Tyrosine-protein kinase Mer (Mertk), Mus musculus

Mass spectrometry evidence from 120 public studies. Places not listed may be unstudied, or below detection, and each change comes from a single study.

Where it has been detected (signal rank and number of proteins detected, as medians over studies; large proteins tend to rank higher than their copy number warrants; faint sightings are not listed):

- podocytes  no. 400 of 3500 (1 study)
- kidney glomerulus  no. 850 of 8800 (1 study)
- blood serum  no. 330 of 840 (3 studies, 320 to 470)
- blood plasma  no. 370 of 800 (10 studies, middle half 260 to 500)
- bronchoalveolar lavage fluid  no. 490 of 1100 (1 study)
- liver sinusoidal endothelial cells  no. 1400 of 6500 (1 study)
- glomeruli  no. 1800 of 9700 (1 study)
- splenic red pulp macrophages  no. 1500 of 6400 (1 study)
- liver endothelial cells  no. 1200 of 4100 (1 study)
- urine  no. 940 of 2000 (1 study)
- cerebral microvessels  no. 1100 of 2300 (1 study)
- glomerulus  no. 1700 of 4200 (5 studies, 1200 to 3700)
- liver-recruited macrophages  no. 1700 of 4600 (1 study)
- cerebrospinal fluid  no. 1200 of 1900 (3 studies, 1100 to 1200)
- cultured microglia  no. 2600 of 7000 (1 study)
- microglia  no. 2500 of 6300 (7 studies, 1100 to 4000)
- kidney tubules  no. 2600 of 6100 (2 studies, 1900 to 3300)
- spleen  no. 2900 of 7400 (6 studies, 2600 to 5400)
- cortex  no. 2800 of 6700 (1 study)
- bone marrow-derived macrophages  no. 3000 of 6300 (2 studies, 2800 to 3200)
- hippocampus  no. 3200 of 6600 (9 studies, middle half 3000 to 3900)
- thalamus  no. 3700 of 8800 (1 study)
- mesangial cells  no. 2400 of 3500 (1 study)
- preosteoclasts  no. 3000 of 5600 (1 study)
- cerebral cortex  no. 3700 of 7000 (5 studies, 2900 to 4500)
- cerebellum  no. 3500 of 6000 (3 studies, 3300 to 3500)
- brain  no. 3900 of 6700 (17 studies, middle half 3500 to 4400)
- forebrain  no. 4100 of 7600 (1 study)
- liver  no. 4000 of 6900 (14 studies, middle half 3500 to 4200)
- prefrontal cortex  no. 3800 of 6300 (2 studies, 3500 to 4100)
- kidney  no. 3700 of 5900 (8 studies, middle half 3200 to 4000)
- thoracic aorta  no. 4300 of 7900 (1 study)
- striatum  no. 4500 of 8300 (2 studies, 4000 to 5000)
- peritoneal macrophages  no. 4100 of 6800 (1 study)
- gonadal adipose tissue  no. 4000 of 6400 (1 study)
- brain endothelial cells  no. 3800 of 5500 (1 study)
- jejunum  no. 4500 of 7600 (2 studies, 2400 to 6600)
- small intestine  no. 4300 of 6900 (1 study)
- astrocytes  no. 4300 of 6800 (2 studies, 3400 to 5200)
- retina  no. 4600 of 7500 (2 studies, 4400 to 4800)
- subcutaneous white adipose tissue  no. 4200 of 6100 (1 study)
- hepatoma cells  no. 5000 of 8600 (1 study)
- intestine  no. 4900 of 8000 (1 study)
- hypothalamus  no. 4500 of 6700 (2 studies, 4100 to 5000)
- lung  no. 5300 of 9100 (3 studies, 3500 to 5400)
- testis  no. 5500 of 9600 (2 studies, 5500 to 5600)
- spinal cord macrophages  no. 5300 of 8400 (1 study)
- gonadal white adipocytes  no. 5200 of 7600 (1 study)
- BV-2 cells  no. 5500 of 8100 (1 study)
- visceral adipose tissue  no. 5900 of 8700 (1 study)
- subcutaneous adipose tissue  no. 5900 of 8700 (1 study)

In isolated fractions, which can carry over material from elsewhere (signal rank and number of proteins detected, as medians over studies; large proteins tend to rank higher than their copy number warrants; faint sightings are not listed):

- blood serum, glycoprotein enrichment  no. 120 of 600 (1 study)
- bone marrow-derived macrophages, phagosomes  no. 370 of 2100 (1 study)

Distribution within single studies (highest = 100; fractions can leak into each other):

- podocytes 100, mesangial cells 5, glomerular endothelial cells 2
- brain 100, kidney 84, liver 51
- cultured microglia 100, microglia 36, BV-2 cells 12
- brain 100, kidney 82, liver 55

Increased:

- 12 days after Trypanosoma brucei brucei infection vs before infection, in control Black mice [blood plasma of C57BL/6 (Black) mice]: 2.5x (n=3)
- 12 days after Trypanosoma brucei brucei infection vs before infection, in haptoglobin-knockout mice [blood plasma of haptoglobin-knockout mice]: 3x (n=3)
- Compound 27 Elovl1 inhibitor (7 days) vs vehicle [membrane fraction of bone marrow cells from INR leukemic mice co-cultured with bone marrow endothelial cells]: 2.7x (n=3)
- LPS plus dexamethasone vs LPS alone (24 h) [bone marrow-derived macrophages differentiated in vitro with M-CSF from C57BL/6J mice]: 3.7x (n=4)
- 4 weeks vs 1 week of age [brain of C57BL/6J mice]: quantified only in 4 weeks (n=9)

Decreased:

- trametinib plus nintedanib (3 days) vs untreated [secreted proteins in concentrated culture supernatant of mouse 9091 pancreatic cancer cells]: 2.2x (n=3)
- methyl beta-cyclodextrin (24 h) vs vehicle [membrane fraction of bone marrow cells from INR leukemic mice cultured ex vivo]: 2.4x (n=3)
- DSS colitis day 80 vs healthy [decellularized extracellular matrix of colon from mice]: 2.2x (n=5)
- wild-type C. rodentium-attached cells (6 dpi) vs uninfected [EpCAM+ colonic epithelial cells sorted from distal colon of C57BL/6 mice]: 1.6x (n=3)
- CRM12 C. rodentium-attached cells (6 dpi) vs uninfected [EpCAM+ colonic epithelial cells sorted from distal colon of C57BL/6 mice]: 1.4x (n=3)
- Hpb infection (day 14) vs naive, in mast cell ST2 cKO mice [duodenum of adult MCPT5Cre x ST2f/f mast cell ST2 conditional knockout mice]: 2.2x (n=4)
- medium from Atg7 knockout adipocytes vs medium from wild type adipocytes, both on high-fat diet [medium conditioned for 24 h by gonadal white adipose tissue adipocytes from high-fat-diet-fed mice]: 1.8x (n=4)
- hepatocyte Tsc1 knockout with RagA GTP vs wild type [livers of adult female mice after 24 h fasting]: 1.3x (n=4)
- Neisseria OMVs (50 µg/mL, 24 h) vs PBS [mouse macrophages in culture]: 2.8x (n=3)
- 24 h 2D culture of primary hepatocytes vs whole liver [primary hepatocytes isolated from liver of adult male C57BL/6NTac mice and 2D-cultured vs liver of adult male C57BL/6NTac mice]: quantified only in Liver (n=8)

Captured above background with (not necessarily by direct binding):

- astrocyte TurboID pull-down vs tdTomato control pull-down, both PBS-injected [streptavidin pull-downs of biotinylated proteins from cortex of adult mice with astrocyte-specific AAV expression]: 4.6x (n=3)
- astrocyte TurboID pull-down vs tdTomato control pull-down, both LPS-injected [streptavidin pull-downs of biotinylated proteins from cortex of adult mice with astrocyte-specific AAV expression]: 9.2x (n=3)

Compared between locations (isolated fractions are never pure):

- liver vs brain [Mus musculus]: 2x lower (n=2)
- liver vs brain [Mus musculus]: 1.8x lower (n=2)
- lung vs liver, ZT7 [Mus musculus nuclear extract]: 1.6x higher (n=3)
- mesangial cells vs endothelial cells [Mus musculus]: 3.2x higher (n=5)
- podocytes vs endothelial cells [Mus musculus]: 59x higher (n=5)

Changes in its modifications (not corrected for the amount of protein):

- Y744 phosphotyrosine (Q60805): Fgfr2 lacking exon 18 vs full-length Fgfr2 [mouse NMuMG mammary epithelial cells stably expressing the indicated construct]: 2.1x higher (n=3)